# Drosophila melanogaster Noc3, Nucleolar complex protein 3 [Q9VI82]

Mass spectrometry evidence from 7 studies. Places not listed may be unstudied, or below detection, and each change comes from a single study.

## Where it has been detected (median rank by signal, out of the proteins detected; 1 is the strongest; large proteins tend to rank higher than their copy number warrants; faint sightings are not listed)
S2R+ cells | no. 2100 of 4200 (1 study)
whole body | no. 2400 of 4300 (2 studies, 320 to 4500)
larva | no. 3100 of 5000 (1 study)
prepupa | no. 4800 of 6900 (1 study)

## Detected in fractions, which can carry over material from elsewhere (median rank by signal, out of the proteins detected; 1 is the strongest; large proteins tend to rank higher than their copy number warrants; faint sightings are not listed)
Kc167 cells, nucleus | no. 250 of 3600 (1 study)

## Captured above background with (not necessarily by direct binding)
cytosolic V5-TurboID vs lacZ without TurboID, in NeutrAvidin pull-downs of biotinylated proteins from fat body of non-ablated Drosophila melanogaster larvae, sampled at the 0 h time point: quantified only in cytosolic V5-TurboID (n=3)
UV crosslinked vs non-crosslinked, in oligo-dT polyA+ RNA pull-downs from Drosophila S2 cells: 19× (n=3)
formaldehyde crosslinked vs non-crosslinked, in oligo-dT polyA+ RNA pull-downs from Drosophila S2 cells: 22× (n=3)